**Mus musculus Erh, Enhancer of rudimentary homolog (entries 1 to 224 of 449)**

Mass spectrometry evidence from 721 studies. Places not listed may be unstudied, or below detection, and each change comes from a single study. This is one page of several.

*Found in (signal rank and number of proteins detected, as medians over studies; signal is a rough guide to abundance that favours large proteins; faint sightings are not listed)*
orthotopic ovarian tumor	#31 of 930 (1 study)
splenic red pulp macrophages	#92 of 6400 (1 study)
pancreatic cancer cells	#130 of 7100 (1 study)
marginal zone B cells	#130 of 4900 (1 study)
splenic marginal zone B cells	#130 of 4900 (1 study)
dentate gyrus granule cell layer	#140 of 3700 (1 study)
round spermatids	#200 of 6100 (2 studies, 98 to 300)
renal proximal tubule cells	#120 of 2000 (1 study)
peritoneal macrophages	#220 of 6800 (1 study)
Neuro-2a cells	#200 of 5200 (4 studies, 58 to 1700)
small cell lung cancer cells	#210 of 5700 (1 study)
liver-recruited macrophages	#190 of 4600 (1 study)
Hoxb8 progenitor cells	#200 of 4800 (1 study)
bone marrow stromal cells	#88 of 800 (1 study)
hematopoietic progenitor cells	#280 of 6600 (1 study)
CD4+ T cells	#270 of 6100 (9 studies, middle half 210 to 380)
oocytes and preimplantation embryos	#190 of 2600 (1 study)
astrocytes	#310 of 6800 (2 studies, 190 to 430)
CGR8 cells	#300 of 6000 (1 study)
pre-B cells	#210 of 3000 (2 studies, 73 to 350)
neuroblastoma tumor	#350 of 8200 (2 studies, 230 to 480)
neural stem cells	#250 of 4000 (3 studies, 180 to 400)
Pfa1 embryonic fibroblasts	#170 of 1900 (1 study)
pancreatic epithelial cells	#290 of 5400 (1 study)
hippocampal CA pyramidal cell layer	#240 of 3800 (1 study)
preCFU-E bone marrow progenitors	#270 of 4400 (1 study)
kidney medullary cells	#260 of 4200 (1 study)
BV-2 cells	#320 of 6000 (5 studies, 220 to 720)
activated T cells	#200 of 2300 (1 study)
T cells	#300 of 5100 (4 studies, 130 to 500)
preMegE bone marrow progenitors	#280 of 4200 (1 study)
primary myoblasts	#310 of 5000 (2 studies, 300 to 320)
microglia	#330 of 5600 (10 studies, middle half 220 to 580)
liver sinusoidal endothelial cells	#370 of 6500 (1 study)
Paneth cells	#310 of 4600 (1 study)
RIL-175 cells	#200 of 1900 (1 study)
Paneth cells (Mus musculus with Salmonella enterica)	#310 of 4600 (1 study)
CD8+ T cells	#390 of 6500 (15 studies, middle half 280 to 1500)
calvarial osteoblasts	#340 of 4800 (1 study)
fetal liver HSPCs	#300 of 3800 (1 study)
thymus	#470 of 7800 (3 studies, 340 to 1800)
retinal progenitor cells	#380 of 4700 (1 study)
mammary tumor cells	#290 of 2700 (1 study)
head	#430 of 5800 (1 study)
pluripotent stem cells	#480 of 7000 (1 study)
bEnd.3 cells	#420 of 5300 (2 studies, 310 to 530)
Hepa 1-6 cells	#450 of 6100 (2 studies, 100 to 800)
Hoxb8-derived macrophages	#420 of 5100 (2 studies, 390 to 440)
activated splenocytes	#420 of 5000 (1 study)
cardiac outflow tract	#460 of 6200 (1 study)
lymph node T cells	#500 of 7000 (1 study)
neocortex	#430 of 5100 (1 study)
forearm bone	#490 of 6400 (1 study)
spermatocytes	#520 of 7000 (1 study)
blood progenitor cells	#580 of 8300 (1 study)
cortical cultures	#330 of 2700 (2 studies, 140 to 510)
intestinal epithelial cells	#550 of 7300 (1 study)
pelvis	#500 of 6100 (1 study)
MutuDC cells	#530 of 6400 (1 study)
RAW264.7 cells (Mus musculus with Streptococcus suis)	#350 of 2800 (1 study)
3T3-L1 adipocytes	#370 of 3000 (1 study)
hepatoma cells	#640 of 8600 (1 study)
granulosa cells	#390 of 3200 (1 study)
embryonic stem cells	#500 of 4900 (26 studies, middle half 330 to 1100)
gastruloids	#510 of 5000 (1 study)
Pfa1 cells	#470 of 4100 (1 study)
cochlea	#270 of 1300 (1 study)
testis	#540 of 5200 (9 studies, middle half 500 to 1300)
spleen T cells	#440 of 3300 (1 study)
cortical neurons	#570 of 5500 (7 studies, 100 to 2700)
colon crypt stem cells	#310 of 1600 (1 study)
splenic CD4+ T cells	#320 of 1700 (1 study)
blood basophils	#480 of 3700 (1 study)
cortical cultures (Mus musculus with Human alphaherpesvirus 1)	#500 of 4100 (1 study)
prostate	#440 of 3100 (2 studies, 350 to 520)
LM3 cells	#610 of 5800 (1 study)
large intestine	#690 of 7300 (1 study)
bone marrow pro/pre-B cells	#530 of 4200 (1 study)
macrophages	#620 of 5500 (2 studies, 550 to 680)
embryonic cerebral cortex	#660 of 6200 (2 studies, 430 to 880)
colon absorptive progenitor cells	#350 of 1600 (1 study)
cerebellum	#630 of 5500 (9 studies, middle half 490 to 970)
hematopoietic stem cells	#340 of 1500 (3 studies, 300 to 510)
cytotoxic T cells	#700 of 6600 (5 studies, 530 to 890)
Hoxb8-derived neutrophils	#550 of 3900 (1 study)
colon secretory progenitor cells	#300 of 1100 (1 study)
IMG microglial cells	#780 of 7700 (2 studies, 420 to 1100)
heart endothelial cells	#260 of 820 (1 study)
blastocyst	#500 of 3100 (4 studies, 480 to 1900)
brain endothelial cells	#540 of 3700 (6 studies, 190 to 770)
bone marrow monocytes	#580 of 4100 (1 study)
cortical GFP-negative cells	#570 of 3900 (2 studies, 410 to 720)
kidney abscess (Mus musculus with Staphylococcus aureus)	#410 of 2100 (1 study)
CT26 cells	#420 of 2100 (1 study)
pancreatic islets	#590 of 4100 (6 studies, 200 to 1600)
peritoneal exudate cells	#640 of 4700 (1 study)
intestinal dendritic cells	#220 of 580 (1 study)
hepatocytes	#600 of 3900 (5 studies, 110 to 2200)
femur	#590 of 3700 (2 studies, 430 to 740)
neural retina	#780 of 6200 (2 studies, 600 to 950)
AML cells	#740 of 5600 (1 study)
natural killer cells	#670 of 4600 (2 studies, 320 to 1000)
abscess interface (Mus musculus with Staphylococcus aureus)	#470 of 2200 (1 study)
pancreatic beta cells	#530 of 2700 (2 studies, 470 to 590)
cone photoreceptors	#340 of 1100 (1 study)
calvaria	#690 of 4600 (1 study)
intestinal organoids	#700 of 4600 (3 studies, 350 to 1400)
back skin	#620 of 3600 (1 study)
colon enterocytes	#410 of 1500 (1 study)
neural progenitor cells	#510 of 2400 (3 studies, 330 to 570)
glomerulus	#760 of 5100 (4 studies, 150 to 2600)
intestine	#920 of 7600 (3 studies, 380 to 2300)
Ba/F3 cells	#750 of 4900 (3 studies, 530 to 1300)
retina	#600 of 3000 (12 studies, middle half 320 to 990)
LSK hematopoietic stem and progenitor cells	#430 of 1500 (1 study)
colon tuft cells	#320 of 830 (1 study)
osteoclasts	#650 of 3400 (1 study)
spinal cord macrophages	#1000 of 8400 (1 study)
γδT17 cells	#870 of 6100 (1 study)
inhibitory forebrain neurons	#690 of 3800 (1 study)
bone marrow-derived macrophages (Mus musculus with Mycobacterium avium)	#530 of 2100 (1 study)
C2C12 myotubes	#700 of 3700 (4 studies, 400 to 1800)
BMA3.1A7 cells	#860 of 5500 (1 study)
rod photoreceptors	#380 of 1100 (1 study)
posterior presomitic mesoderm	#990 of 7400 (1 study)
muscle satellite cells	#600 of 2700 (1 study)
AML12 cells	#740 of 4100 (3 studies, 240 to 890)
skin fibroblasts	#860 of 5400 (1 study)
NCU10K cells	#700 of 3600 (1 study)
tail tendon	#560 of 2300 (1 study)
iKras PDAC cells	#840 of 5100 (1 study)
preosteoclasts	#890 of 5600 (1 study)
gonadal adipose tissue	#950 of 6400 (1 study)
seminal vesicle	#280 of 560 (1 study)
spermatogonia	#930 of 5900 (2 studies, 730 to 1100)
fibroblasts	#960 of 6400 (2 studies, 350 to 1600)
B cells	#940 of 6000 (3 studies, 830 to 4400)
cortical projection neurons	#460 of 1400 (1 study)
ovary	#1000 of 6900 (2 studies, 830 to 1200)
olfactory bulb	#880 of 5200 (2 studies, 180 to 1600)
bone marrow inflammatory monocytes	#1000 of 6700 (1 study)
kidney glomerulus	#1200 of 8800 (1 study)
bone marrow-derived dendritic cells	#680 of 2900 (2 studies, 540 to 810)
kidney cortex	#540 of 1800 (1 study)
MH22a cells	#1000 of 6300 (1 study)
NIH-3T3 cells	#880 of 4600 (8 studies, middle half 750 to 980)
RAW264.7 cells	#920 of 4900 (5 studies, 520 to 2100)
Hoxb8-FL cells	#670 of 2600 (1 study)
skin	#980 of 5500 (2 studies, 780 to 1200)
B16-F10 cells	#1100 of 7400 (1 study)
stomach	#1200 of 7700 (3 studies, 920 to 1300)
kidney tubules	#1100 of 6100 (2 studies, 960 to 1200)
anterior presomitic mesoderm	#1200 of 7500 (1 study)
reprogrammed hepatocytes	#850 of 3800 (1 study)
colon epithelium (Mus musculus with Citrobacter rodentium)	#1100 of 6300 (1 study)
Th17 cells	#950 of 4600 (2 studies, 490 to 1400)
spleen	#1200 of 6600 (11 studies, middle half 610 to 1500)
EpH4 cells	#600 of 1800 (1 study)
cecum	#930 of 4200 (1 study)
Y1 cells	#840 of 3400 (1 study)
ileum	#1100 of 6100 (1 study)
bone marrow-derived dendritic cells (Mus musculus with Murine coronavirus)	#740 of 2600 (1 study)
somites	#1300 of 7500 (1 study)
induced regulatory T cells	#900 of 3800 (1 study)
middle cerebral artery	#480 of 1100 (1 study)
skeletal muscle endothelial cells	#420 of 810 (1 study)
embryonic fibroblasts	#1000 of 4700 (25 studies, middle half 460 to 1600)
immortalized macrophages	#1000 of 4900 (1 study)
bone marrow-derived macrophages	#1100 of 5100 (11 studies, middle half 680 to 1400)
suprachiasmatic nucleus	#580 of 1500 (1 study)
dorsal root ganglion	#1300 of 7900 (3 studies, 1300 to 2300)
lung	#1200 of 5700 (17 studies, middle half 770 to 1700)
lung endothelial cells	#470 of 900 (1 study)
forepaw	#920 of 3500 (1 study)
pancreas	#1400 of 7400 (2 studies, 1000 to 1700)
peritoneal mast cells	#1100 of 4700 (1 study)
activated B cells	#1400 of 7800 (2 studies, 980 to 1800)
motor cortex	#730 of 2100 (1 study)
morula	#930 of 3300 (3 studies, 220 to 2700)
CLU177 cells	#1000 of 4100 (1 study)
cancer-associated fibroblasts	#1200 of 5500 (1 study)
mIMCD-3 cells	#1200 of 5100 (2 studies, 280 to 2100)
proximal colon	#1300 of 5900 (1 study)
lens	#940 of 3100 (2 studies, 850 to 1000)
colon epithelial cells	#1200 of 4700 (5 studies, 450 to 2800)
immortalized bone marrow-derived macrophages	#1100 of 4400 (5 studies, 100 to 1500)
bone marrow	#870 of 2600 (5 studies, 220 to 2100)
lung tumor	#1200 of 5000 (2 studies, 880 to 1600)
distal colon	#1300 of 6000 (1 study)
sublingual gland	#1100 of 3900 (1 study)
full-grown oocytes	#830 of 2200 (1 study)
E0771 cells	#1400 of 6000 (1 study)
colonic mucus	#700 of 1500 (1 study)
bone marrow neutrophils	#1100 of 3700 (2 studies, 920 to 1300)
alveolar type 2 cells	#1100 of 3700 (1 study)
gonadal white adipocytes	#1600 of 7600 (1 study)
cecal submucosal edema	#830 of 2100 (1 study)
pericytes	#1300 of 5000 (1 study)
colon	#1000 of 3200 (11 studies, middle half 970 to 1500)
small intestine	#1400 of 6000 (2 studies, 1400 to 1500)
cerebral cortex	#1400 of 5600 (12 studies, middle half 920 to 1700)
circle of Willis	#1200 of 4000 (1 study)
alveolar macrophages	#1200 of 4000 (1 study)
mast cells	#1500 of 6600 (1 study)
naive CD8+ T cells	#1300 of 4700 (2 studies, 630 to 2000)
pulmonary artery smooth muscle cells	#890 of 2200 (1 study)
NSC-34 cells	#1500 of 6300 (1 study)
synovial fluid cells	#1100 of 3100 (1 study)
MEF cells	#1400 of 5100 (1 study)
forebrain	#1300 of 4700 (2 studies, 750 to 1900)
1-cell embryo	#970 of 2500 (1 study)
subcutaneous white adipose tissue	#1500 of 6100 (3 studies, 910 to 2000)
embryo	#1500 of 5400 (2 studies, 490 to 2400)
cortex	#1100 of 3400 (2 studies, 730 to 1600)
ventral tegmental area	#1100 of 3200 (1 study)
spinal cord neural stem cells	#1500 of 5400 (1 study)
small mesenteric artery	#660 of 1100 (1 study)
jejunum	#1500 of 5400 (3 studies, 610 to 2100)
hippocampal neurons	#1700 of 7300 (2 studies, 640 to 2800)
ML-1 cells	#1700 of 7000 (1 study)
hippocampus	#1400 of 4300 (32 studies, middle half 840 to 1600)
right ventricle	#1400 of 4800 (4 studies, 1000 to 2200)
small intestine epithelium	#1400 of 4200 (2 studies, 1200 to 1500)
spinal cord	#1200 of 3500 (3 studies, 900 to 2100)